## ABHD10, AB hydrolase-1 domain-containing protein in Gallus gallus

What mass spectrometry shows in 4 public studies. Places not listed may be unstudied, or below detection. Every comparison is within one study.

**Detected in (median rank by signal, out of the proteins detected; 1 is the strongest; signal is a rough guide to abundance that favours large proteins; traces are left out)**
midbrain; rank 2600 of 5800 (1 study)
liver; rank 2800 of 5300 (1 study)
chondrogenic micromass culture; rank 3500 of 5900 (1 study)
brain; rank 4300 of 6300 (1 study)

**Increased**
day 6 vs day 1 of chondrogenic culture, in chondrogenic micromass cultures from chicken embryonic limb bud chondroprogenitor cells: 2x (n=3)